**Drosophila melanogaster Dmel\CG4829 Uncharacterized protein, isoform B**

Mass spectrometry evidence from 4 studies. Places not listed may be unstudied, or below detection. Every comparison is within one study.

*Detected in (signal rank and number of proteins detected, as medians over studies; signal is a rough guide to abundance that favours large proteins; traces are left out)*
• head	no. 1500 of 5100 (2 studies, 1200 to 1800)
• testis	no. 1700 of 5700 (1 study)
• larva	no. 2200 of 5000 (1 study)
• prepupa	no. 3300 of 6900 (1 study)